## 5-Methyluridine

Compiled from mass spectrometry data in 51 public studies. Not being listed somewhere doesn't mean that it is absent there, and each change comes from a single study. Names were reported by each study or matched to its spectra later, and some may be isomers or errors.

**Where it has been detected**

• blood plasma (Homo sapiens) [13 studies]
• blood serum (Homo sapiens) [6 studies]
• blood serum (Mus musculus) [4 studies]
• cecal contents (Mus musculus) [3 studies]
• blood plasma (Mus musculus) [3 studies]
• feces (Homo sapiens) [2 studies]
• urine (Homo sapiens) [2 studies]
• colon contents (Mus musculus) [2 studies]
• cultured cells (Beauveria bassiana) [1 study]
• skeletal muscle (Bos taurus) [1 study]
• larva (Duponchelia fovealis) [1 study]
• larva (Duponchelia fovealis with Beauveria bassiana) [1 study]
• edible part (Glycine max) [1 study]
• K562 cells (Homo sapiens) [1 study]
• blood serum (Homo sapiens with Plasmodium falciparum) [1 study]
• liver (Homo sapiens) [1 study]
• intestinal lumen (Homo sapiens) [1 study]
• stool (Homo sapiens) [1 study]
• fallopian tube epithelial cells (Homo sapiens) [1 study]
• cerebrospinal fluid (Homo sapiens) [1 study]
• liver (Macaca fascicularis) [1 study]
• blood serum (Macaca fascicularis) [1 study]
• hepatic portal vein serum (Macaca fascicularis) [1 study]
• ileal contents (Mus musculus) [1 study]
• cecal contents (Mus musculus with Clostridioides difficile) [1 study]
• feces (Mus musculus) [1 study]
• cecal contents (Mus musculus with Clostridium sporogenes) [1 study]
• feces (Mus musculus with Clostridium sporogenes) [1 study]
• urine (Mus musculus) [1 study]
• blood plasma (Mus musculus with Plasmodium chabaudi) [1 study]
• cecum (Mus musculus with Escherichia coli) [1 study]
• cecum (Mus musculus) [1 study]
• liver (Mus musculus) [1 study]
• colon mucosa (Mus musculus) [1 study]
• stomach contents (Mus musculus) [1 study]
• proximal small intestine contents (Mus musculus) [1 study]
• mid small intestine contents (Mus musculus) [1 study]
• distal small intestine contents (Mus musculus) [1 study]
• rumen fluid (Ovis aries) [1 study]
• fruit (Phoenix dactylifera) [1 study]
• hippocampus (Rattus norvegicus) [1 study]
• right ventricle (Rattus norvegicus) [1 study]
• cerebrospinal fluid (Rattus norvegicus) [1 study]
• blood plasma (Rattus norvegicus) [1 study]
• edible part (Solanum lycopersicum) [1 study]
• tadpole (Xenopus tropicalis) [1 study]

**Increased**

• intermittent fasting vs ad libitum feeding, in wild-type mice — liver of adult mice — 1.7-fold (n=4)
• intermittent fasting vs ad libitum feeding, in Tbx3 knockout mice — liver of adult mice — 2.8-fold (n=3)
• monocrotaline with vehicle vs control — right ventricular free wall of adult male rats — 3-fold (n=10)
• pasture-finished vs grain-finished — cooked pectoralis profundus muscle of Black Angus cattle — 1.7-fold (n=18)

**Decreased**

• night (ZT17) vs day (ZT5) in db/m mice — EDTA blood plasma of 10-month-old male db/m mice — 2.3-fold (n=3)
• antibiotic cocktail vs normal drinking water, both exposed to air — serum of adult male C57BL/6J mice — 1.5-fold (n=7)
• amoxicillin vs vehicle — luminal contents of the cecum of C57BL/6 mice — 4.8-fold (n=6)
• amoxicillin vs vehicle — luminal contents of the distal small intestine of C57BL/6 mice — 3.6-fold (n=6)
• 1000 nM methotrexate (24 h) vs vehicle — human K562 cells — 1.8-fold (n=10)
• surviving Bov 2-inoculated vs control caterpillars — whole third instar Duponchelia fovealis caterpillars — quantified only in control (n=5)
• SC144 vs vehicle, both in monocrotaline rats — right ventricular free wall of adult male rats — 2-fold (n=10)